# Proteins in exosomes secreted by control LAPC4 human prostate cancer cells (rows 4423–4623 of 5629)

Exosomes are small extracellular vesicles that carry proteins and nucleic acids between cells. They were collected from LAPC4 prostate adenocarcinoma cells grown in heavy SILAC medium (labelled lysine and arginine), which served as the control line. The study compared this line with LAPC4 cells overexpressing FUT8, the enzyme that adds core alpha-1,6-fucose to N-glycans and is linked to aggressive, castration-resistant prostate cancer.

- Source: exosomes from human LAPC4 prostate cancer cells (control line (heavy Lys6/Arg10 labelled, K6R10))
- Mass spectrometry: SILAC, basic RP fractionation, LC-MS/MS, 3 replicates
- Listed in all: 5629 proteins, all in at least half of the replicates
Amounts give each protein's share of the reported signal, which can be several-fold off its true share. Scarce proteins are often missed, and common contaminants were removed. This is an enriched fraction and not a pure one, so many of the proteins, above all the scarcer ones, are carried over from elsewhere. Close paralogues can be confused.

| Rank | Gene | Description | Share (ppm) | Usual location |
| --- | --- | --- | --- | --- |
| 4423 | ATPAF2 | ATP synthase mitochondrial F1 complex assembly factor 2 | 3.5 | mitochondrion |
| 4424 | SRSF12 | Serine/arginine-rich splicing factor 12 | 3.5 | nucleus |
| 4425 | SCD | Stearoyl-CoA desaturase | 3.5 | endoplasmic reticulum |
| 4426 | GRPEL2 | GrpE protein homolog 2, mitochondrial | 3.5 | mitochondrion |
| 4427 | DPY19L1 | Protein C-mannosyl-transferase DPY19L1 | 3.5 | endoplasmic reticulum |
| 4428 | MAP7D1 | MAP7 domain-containing protein 1 | 3.5 | cytoplasm and cytoskeleton |
| 4429 | LCMT1 | Leucine carboxyl methyltransferase 1 | 3.5 |  |
| 4430 | VAMP2 | Vesicle-associated membrane protein 2 | 3.5 | cytoplasmic vesicle and secretory vesicle |
| 4431 | LYRM4 | LYR motif-containing protein 4 | 3.5 | mitochondrion and nucleus |
| 4432 | HOMER1 | Homer protein homolog 1 | 3.5 | cytoplasm and postsynaptic density |
| 4433 | IKBKB | Inhibitor of nuclear factor kappa-B kinase subunit beta | 3.5 | cytoplasm and nucleus |
| 4434 | HSD17B7 | 3-keto-steroid reductase/17-beta-hydroxysteroid dehydrogenase 7 | 3.5 | endoplasmic reticulum |
| 4435 | CLTCL1 | Clathrin heavy chain 2 | 3.5 | cytoplasmic vesicle membrane and membrane |
| 4436 | RNF167 | E3 ubiquitin-protein ligase RNF167 | 3.4 | lysosome and endosome membrane |
| 4437 | NEMF | Ribosome quality control complex subunit NEMF | 3.4 | cytoplasm and cytosol |
| 4438 | EP400 | E1A-binding protein p400 | 3.4 | nucleus |
| 4439 | FAT4 | Protocadherin Fat 4 | 3.4 | membrane |
| 4440 | DDX31 | ATP-dependent DNA helicase DDX31 | 3.4 | nucleus and nucleolus |
| 4441 | COX7A2L | Cytochrome c oxidase subunit 7A2-like, mitochondrial | 3.4 | mitochondrion |
| 4442 | CREG1 | Protein CREG1 | 3.4 | secreted |
| 4443 | SPPL2A | Signal peptide peptidase-like 2A | 3.4 | late endosome membrane and lysosome |
| 4444 | CDC123 | Translation initiation factor eIF2 assembly protein | 3.4 | cytoplasm |
| 4445 | MIB1 | E3 ubiquitin-protein ligase MIB1 | 3.4 | cytoplasm and cytoskeleton |
| 4446 | COX20 | Cytochrome c oxidase assembly protein COX20, mitochondrial | 3.4 | mitochondrion |
| 4447 | CEP250 | Centrosome-associated protein CEP250 | 3.4 | cytoplasm and perinuclear region |
| 4448 | TMEM230 | Transmembrane protein 230 | 3.4 | membrane and Golgi |
| 4449 | RTN4R | Reticulon-4 receptor | 3.4 | cell membrane and membrane raft |
| 4450 | VRK1 | Serine/threonine-protein kinase VRK1 | 3.4 | nucleus and cytoplasm |
| 4451 | TTC27 | Tetratricopeptide repeat protein 27 | 3.4 |  |
| 4452 | DPH5 | Diphthine methyl ester synthase | 3.4 |  |
| 4453 | PCDHB8 | Protocadherin beta-8 | 3.4 | cell membrane |
| 4454 | SLC2A12 | Solute carrier family 2, facilitated glucose transporter member 12 | 3.4 | cell membrane and endomembrane system |
| 4455 | EMSY | BRCA2-interacting transcriptional repressor EMSY | 3.4 | nucleus |
| 4456 | HPCAL4 | Hippocalcin-like protein 4 | 3.4 |  |
| 4457 | SPECC1 | Cytospin-B | 3.4 | nucleus and membrane |
| 4458 | RABEP1 | Rab GTPase-binding effector protein 1 | 3.4 | cytoplasm and early endosome |
| 4459 | MRC2 | C-type mannose receptor 2 | 3.4 | membrane |
| 4460 | MTHFR | Methylenetetrahydrofolate reductase (NADPH) | 3.4 |  |
| 4461 | TPPP | Tubulin polymerization-promoting protein | 3.3 | Golgi and cytoplasm |
| 4462 | TMEM209 | Transmembrane protein 209 | 3.3 | membrane and nucleus |
| 4463 | BRD4 | Bromodomain-containing protein 4 | 3.3 | nucleus and chromosome |
| 4464 | LARP7 | La-related protein 7 | 3.3 | nucleus and nucleoplasm |
| 4465 | BCAR1 | Breast cancer anti-estrogen resistance protein 1 | 3.3 | cell junction and focal adhesion |
| 4466 | FAM168A | Protein FAM168A | 3.3 |  |
| 4467 | CBARP | Voltage-dependent calcium channel beta subunit-associated regulatory protein | 3.3 | cytoplasmic vesicle and secretory vesicle |
| 4468 | TLN2 | Talin-2 | 3.3 | cytoplasm and cell junction |
| 4469 | POLR2L | DNA-directed RNA polymerases I, II, and III subunit RPABC5 | 3.3 | nucleus and nucleolus |
| 4470 | USP34 | Ubiquitin carboxyl-terminal hydrolase 34 | 3.3 |  |
| 4471 | RPRD2 | Regulation of nuclear pre-mRNA domain-containing protein 2 | 3.3 |  |
| 4472 | SNCA | Alpha-synuclein | 3.3 | cytoplasm and membrane |
| 4473 | SUMO1 | Small ubiquitin-related modifier 1 | 3.3 | nucleus and cytoplasm |
| 4474 | LGALSL | Galectin-related protein | 3.3 |  |
| 4475 | DHODH | Dihydroorotate dehydrogenase (quinone), mitochondrial | 3.3 | mitochondrion |
| 4476 | POFUT2 | GDP-fucose protein O-fucosyltransferase 2 | 3.3 | endoplasmic reticulum and Golgi |
| 4477 | TARBP1 | tRNA (guanosine(18)-2'-O)-methyltransferase TARBP1 | 3.3 |  |
| 4478 | RHBDF1 | Inactive rhomboid protein 1 | 3.3 | endoplasmic reticulum and Golgi |
| 4479 | UBAC2 | Ubiquitin-associated domain-containing protein 2 | 3.3 | endoplasmic reticulum |
| 4480 | NIF3L1 | NIF3-like protein 1 | 3.3 | cytoplasm and nucleus |
| 4481 | ARL6IP5 | PRA1 family protein 3 | 3.3 | endoplasmic reticulum and cell membrane |
| 4482 | TGFB1 | Transforming growth factor beta-1 proprotein | 3.3 | secreted and extracellular space |
| 4483 | SLC2A6 | Solute carrier family 2, facilitated glucose transporter member 6 | 3.3 | lysosome |
| 4484 | TMEM38B | Trimeric intracellular cation channel type B | 3.3 | endoplasmic reticulum |
| 4485 | SARNP | SAP domain-containing ribonucleoprotein | 3.3 | nucleus |
| 4486 | TMEM168 | Transmembrane protein 168 | 3.3 | nucleus |
| 4487 | ARFGEF1 | Brefeldin A-inhibited guanine nucleotide-exchange protein 1 | 3.2 | cytoplasm and perinuclear region |
| 4488 | SLC39A8 | Metal cation symporter ZIP8 | 3.2 | cell membrane and lysosome |
| 4489 | ADGRL1 | Adhesion G protein-coupled receptor L1 | 3.2 | cell membrane and cell projection |
| 4490 | HIRA | Protein HIRA | 3.2 | nucleus and pml body |
| 4491 | ACVR1B/ACVR1C | Activin receptor type-1B | 3.2 | cell membrane |
| 4492 | CBFB | Core-binding factor subunit beta | 3.2 | nucleus |
| 4493 | ITSN2 | Intersectin-2 | 3.2 | cytoplasm |
| 4494 | TCERG1 | Transcription elongation regulator 1 | 3.2 | nucleus |
| 4495 | NDUFB8 | NADH dehydrogenase [ubiquinone] 1 beta subcomplex subunit 8, mitochondrial | 3.2 | mitochondrion |
| 4496 | NT5C3B | 7-methylguanosine phosphate-specific 5'-nucleotidase | 3.2 | cytoplasm |
| 4497 | ANKRD50 | Ankyrin repeat domain-containing protein 50 | 3.2 | endosome |
| 4498 | CELSR1 | Cadherin EGF LAG seven-pass G-type receptor 1 | 3.2 | cell membrane |
| 4499 | RABEPK | Rab9 effector protein with kelch motifs | 3.2 | cytoplasm and endosome membrane |
| 4500 | LOXL3 | Lysyl oxidase homolog 3 | 3.2 | secreted and extracellular space |
| 4501 | CHMP7 | Charged multivesicular body protein 7 | 3.2 | cytoplasm and nucleus |
| 4502 | UPRT | Uracil phosphoribosyltransferase homolog | 3.2 | cytoplasm and nucleus |
| 4503 | TRAPPC4 | Trafficking protein particle complex subunit 4 | 3.2 | postsynaptic cell membrane and Golgi |
| 4504 | MBOAT2 | Membrane-bound glycerophospholipid O-acyltransferase 2 | 3.2 | endoplasmic reticulum |
| 4505 | DCP1B | mRNA-decapping enzyme 1B | 3.2 | cytoplasm and nucleus |
| 4506 | GAS6 | Growth arrest-specific protein 6 | 3.2 | secreted |
| 4507 | WASHC3 | WASH complex subunit 3 | 3.2 | early endosome |
| 4508 | FBXL2 | F-box/LRR-repeat protein 2 | 3.2 | membrane |
| 4509 | CUX1 | Protein CASP | 3.2 | Golgi |
| 4510 | IKBKG | NF-kappa-B essential modulator | 3.2 | cytoplasm and nucleus |
| 4511 | SSH3 | Protein phosphatase Slingshot homolog 3 | 3.2 | cytoplasm and cytoskeleton |
| 4512 | ATP1B2 | Sodium/potassium-transporting ATPase subunit beta-2 | 3.1 | cell membrane |
| 4513 | BCAP29 | B-cell receptor-associated protein 29 | 3.1 | endoplasmic reticulum |
| 4514 | RRP9 | U3 small nucleolar RNA-interacting protein 2 | 3.1 | nucleus and nucleolus |
| 4515 | FBXO22 | F-box only protein 22 | 3.1 | cytoplasm and nucleus |
| 4516 | APOL2 | Apolipoprotein L2 | 3.1 | cytoplasm |
| 4517 | SUFU | Suppressor of fused homolog | 3.1 | cytoplasm and nucleus |
| 4518 | CTSH | Pro-cathepsin H | 3.1 | lysosome |
| 4519 | ALG8 | Dolichyl pyrophosphate Glc1Man9GlcNAc2 alpha-1,3-glucosyltransferase | 3.1 | endoplasmic reticulum |
| 4520 | EXOSC4 | Exosome complex component RRP41 | 3.1 | cytoplasm and nucleus |
| 4521 | SRR | Serine racemase | 3.1 |  |
| 4522 | ARMC8 | Armadillo repeat-containing protein 8 | 3.1 | nucleus and cytoplasm |
| 4523 | NOP9 | Nucleolar protein 9 | 3.1 |  |
| 4524 | TPST2 | Protein-tyrosine sulfotransferase 2 | 3.1 | Golgi |
| 4525 | TXNDC15 | Thioredoxin domain-containing protein 15 | 3.1 | cell projection and cilium membrane |
| 4526 | CHDH | Choline dehydrogenase, mitochondrial | 3.1 | mitochondrion |
| 4527 | TCEA1 | Transcription elongation factor A protein 1 | 3.1 | nucleus |
| 4528 | PRKAG2 | 5'-AMP-activated protein kinase subunit gamma-2 | 3.1 |  |
| 4529 | DDR1 | Epithelial discoidin domain-containing receptor 1 | 3.1 | cell membrane and secreted |
| 4530 | FUBP1 | Far upstream element-binding protein 1 | 3.1 | nucleus |
| 4531 | CWF19L1 | CWF19-like protein 1 | 3.1 |  |
| 4532 | RBM42 | RNA-binding protein 42 | 3.1 | nucleus and cytoplasm |
| 4533 | RAB3A | Ras-related protein Rab-3A | 3.1 | cytoplasm and cytosol |
| 4534 | NBAS | NBAS subunit of NRZ tethering complex | 3.1 | cytoplasm and endoplasmic reticulum |
| 4535 | USP13 | Ubiquitin carboxyl-terminal hydrolase 13 | 3.1 | cytoplasm |
| 4536 | RPAP1 | RNA polymerase II-associated protein 1 | 3.1 | nucleus |
| 4537 | RCE1 | CAAX prenyl protease 2 | 3.1 | endoplasmic reticulum |
| 4538 | RAB27A | Ras-related protein Rab-27A | 3.1 | membrane and melanosome |
| 4539 | PAF1 | RNA polymerase II-associated factor 1 homolog | 3.1 | nucleus |
| 4540 | PPIE | Peptidyl-prolyl cis-trans isomerase E | 3.1 | nucleus |
| 4541 | SYP | Synaptophysin | 3.1 | cytoplasmic vesicle and secretory vesicle |
| 4542 | JAK2 | Tyrosine-protein kinase JAK2 | 3 | endomembrane system and cytoplasm |
| 4543 | P3H3 | Prolyl 3-hydroxylase 3 | 3 | endoplasmic reticulum |
| 4544 | PAXBP1 | PAX3- and PAX7-binding protein 1 | 3 | nucleus |
| 4545 | RMDN3 | Regulator of microtubule dynamics protein 3 | 3 | mitochondrion and cytoplasm |
| 4546 | ASAH1 | Acid ceramidase | 3 | lysosome and secreted |
| 4547 | ARFIP2 | Arfaptin-2 | 3 | Golgi |
| 4548 | SCAF1 | Splicing factor, arginine/serine-rich 19 | 3 | nucleus |
| 4549 | AKAP5 | A-kinase anchor protein 5 | 3 | postsynaptic recycling endosome membrane and cell projection |
| 4550 | DNASE2 | Deoxyribonuclease-2-alpha | 3 | lysosome |
| 4551 | OARD1 | ADP-ribose glycohydrolase OARD1 | 3 | nucleus and nucleoplasm |
| 4552 | CLP1 | Polyribonucleotide 5'-hydroxyl-kinase Clp1 | 3 | nucleus |
| 4553 | RNASEH2C | Ribonuclease H2 subunit C | 3 | nucleus |
| 4554 | SF3B4 | Splicing factor 3B subunit 4 | 3 | nucleus |
| 4555 | KTI12 | Protein KTI12 homolog | 3 |  |
| 4556 | TRIM56 | E3 ubiquitin-protein ligase TRIM56 | 3 | cytoplasm |
| 4557 | MFSD10 | Major facilitator superfamily domain-containing protein 10 | 3 | nucleus and cell membrane |
| 4558 | MASP2 | Mannan-binding lectin serine protease 2 | 3 | secreted |
| 4559 | PRKCE | Protein kinase C epsilon type | 3 | cytoplasm and cytoskeleton |
| 4560 | EML2 | Echinoderm microtubule-associated protein-like 2 | 3 | cytoplasm and cytoskeleton |
| 4561 | IFT81 | Intraflagellar transport protein 81 homolog | 3 | cell projection and cilium |
| 4562 | CRBN | Protein cereblon | 3 | cytoplasm and nucleus |
| 4563 | APC | Adenomatous polyposis coli protein | 3 | cell junction and adherens junction |
| 4564 | TRAPPC12 | Trafficking protein particle complex subunit 12 | 3 | endoplasmic reticulum and nucleus |
| 4565 | TNXB | Tenascin-X | 3 | secreted and extracellular space |
| 4566 | FKBP14 | Peptidyl-prolyl cis-trans isomerase FKBP14 | 3 | endoplasmic reticulum |
| 4567 | TP53BP2 | Apoptosis-stimulating of p53 protein 2 | 3 | cytoplasm and perinuclear region |
| 4568 | ADA | Adenosine deaminase | 3 | cell membrane and cell junction |
| 4569 | TRIM27 | Zinc finger protein RFP | 3 | nucleus and cytoplasm |
| 4570 | TRAPPC2L | Trafficking protein particle complex subunit 2-like protein | 2.9 | cytoplasm and perinuclear region |
| 4571 | GDE1 | Glycerophosphodiester phosphodiesterase 1 | 2.9 | cell membrane and cytoplasmic vesicle membrane |
| 4572 | ADO | 2-aminoethanethiol dioxygenase | 2.9 |  |
| 4573 | MPDZ | Multiple PDZ domain protein | 2.9 | cell membrane and apical cell membrane |
| 4574 | FNTB | Protein farnesyltransferase subunit beta | 2.9 |  |
| 4575 | RDH13 | Retinol dehydrogenase 13 | 2.9 | mitochondrion |
| 4576 | VPS53 | Vacuolar protein sorting-associated protein 53 homolog | 2.9 | Golgi and endosome membrane |
| 4577 | CFAP20 | Cilia- and flagella-associated protein 20 | 2.9 | nucleus and cytoplasm |
| 4578 | GRTP1 | Growth hormone-regulated TBC protein 1 | 2.9 |  |
| 4579 | PCID2 | PCI domain-containing protein 2 | 2.9 | cytoplasm and nucleus |
| 4580 | ANK3 | Ankyrin-3 | 2.9 | cytoplasm and cytoskeleton |
| 4581 | ERCC4 | DNA repair endonuclease XPF | 2.9 | nucleus and chromosome |
| 4582 | AMZ2 | Archaemetzincin-2 | 2.9 |  |
| 4583 | NCAPH2 | Condensin-2 complex subunit H2 | 2.9 | nucleus and chromosome |
| 4584 | ARIH2 | E3 ubiquitin-protein ligase ARIH2 | 2.9 | nucleus and cytoplasm |
| 4585 | SLC8A1 | Sodium/calcium exchanger 1 | 2.9 | cell membrane |
| 4586 | SHPRH | E3 ubiquitin-protein ligase SHPRH | 2.9 |  |
| 4587 | TAF6L | TAF6-like RNA polymerase II p300/CBP-associated factor-associated factor 65 kDa subunit 6L | 2.9 | nucleus |
| 4588 | NELFA | Negative elongation factor A | 2.9 | nucleus |
| 4589 | FPGT | Fucose-1-phosphate guanylyltransferase | 2.9 | cytoplasm |
| 4590 | ARAF | Serine/threonine-protein kinase A-Raf | 2.9 |  |
| 4591 | PTCD1 | Pentatricopeptide repeat-containing protein 1, mitochondrial | 2.9 | mitochondrion |
| 4592 | HAUS5 | HAUS augmin-like complex subunit 5 | 2.9 | cytoplasm and cytoskeleton |
| 4593 | SCYL2 | SCY1-like protein 2 | 2.9 | cytoplasmic vesicle and clathrin-coated vesicle |
| 4594 | ERO1B | ERO1-like protein beta | 2.9 | endoplasmic reticulum |
| 4595 | WDR35 | WD repeat-containing protein 35 | 2.9 | cytoplasm and cytoskeleton |
| 4596 | HERC1 | Probable E3 ubiquitin-protein ligase HERC1 | 2.9 | membrane and cytoplasm |
| 4597 | PPP1R3D | Protein phosphatase 1 regulatory subunit 3D | 2.9 |  |
| 4598 | FHL3 | Four and a half LIM domains protein 3 | 2.9 | nucleus and cytoplasm |
| 4599 | TOE1 | Target of EGR1 protein 1 | 2.8 | nucleus and nucleolus |
| 4600 | SLC7A11 | Cystine/glutamate transporter | 2.8 | cell membrane and cell projection |
| 4601 | IFT122 | Intraflagellar transport protein 122 homolog | 2.8 | cell projection and cilium |
| 4602 | SHKBP1 | SH3KBP1-binding protein 1 | 2.8 | lysosome |
| 4603 | ATR | Serine/threonine-protein kinase ATR | 2.8 | nucleus and chromosome |
| 4604 | HAX1 | HCLS1-associated protein X-1 | 2.8 | mitochondrion and endoplasmic reticulum |
| 4605 | STX17 | Syntaxin-17 | 2.8 | endoplasmic reticulum and smooth endoplasmic reticulum membrane |
| 4606 | OSBPL2 | Oxysterol-binding protein-related protein 2 | 2.8 | cytoplasm and cytosol |
| 4607 | NDUFS4 | NADH dehydrogenase [ubiquinone] iron-sulfur protein 4, mitochondrial | 2.8 | mitochondrion |
| 4608 | DGKH | Diacylglycerol kinase eta | 2.8 | cytoplasm and cell membrane |
| 4609 | TIMM22 | Mitochondrial import inner membrane translocase subunit Tim22 | 2.8 | mitochondrion |
| 4610 | SIRT3 | NAD-dependent protein deacetylase sirtuin-3, mitochondrial | 2.8 | mitochondrion |
| 4611 | DICER1 | Endoribonuclease Dicer | 2.8 | cytoplasm and perinuclear region |
| 4612 | CHAF1B | Chromatin assembly factor 1 subunit B | 2.8 | nucleus and cytoplasm |
| 4613 | TRAPPC13 | Trafficking protein particle complex subunit 13 | 2.8 |  |
| 4614 | JOSD1 | Josephin-1 | 2.8 | cell membrane and cytoplasm |
| 4615 | PCNX3 | Pecanex-like protein 3 | 2.8 | membrane |
| 4616 | C4A | Complement C4-A | 2.8 | secreted and synapse |
| 4617 | ACAD8 | Isobutyryl-CoA dehydrogenase, mitochondrial | 2.8 | mitochondrion |
| 4618 | RASAL2 | Ras GTPase-activating protein nGAP | 2.8 |  |
| 4619 | BTBD2 | BTB/POZ domain-containing protein 2 | 2.8 | cytoplasm |
| 4620 | TEFM | Transcription elongation factor, mitochondrial | 2.8 | mitochondrion |
| 4621 | HMBS | Porphobilinogen deaminase | 2.8 | cytoplasm and cytosol |
| 4622 | SIRT1 | NAD-dependent protein deacetylase sirtuin-1 | 2.8 | nucleus and pml body |
| 4623 | SNX8 | Sorting nexin-8 | 2.8 | early endosome membrane |